## Znf526, Zinc finger protein 526, Mus musculus

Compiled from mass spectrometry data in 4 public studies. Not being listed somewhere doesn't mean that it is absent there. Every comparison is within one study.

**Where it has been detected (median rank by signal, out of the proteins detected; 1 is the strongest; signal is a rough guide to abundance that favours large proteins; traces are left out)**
  peritoneal mast cells: no. 2300 of 4700 (1 study)
  naive CD4+ T cells: no. 2800 of 4500 (1 study)

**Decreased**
  splenic follicular B cells from mice, sorted and activated in culture with anti-IgM and IL-4 for 24 h; Myc knockout vs control: 2.1x (n=3)
  primary B cells from mouse lymph nodes; activated vs naive: 2.7x (n=3)
  CD8+ T cells from wild-type mice; CD3/CD28 stimulation for 48 h vs not stimulated, Foxk1 knockout: 2.2x (n=4)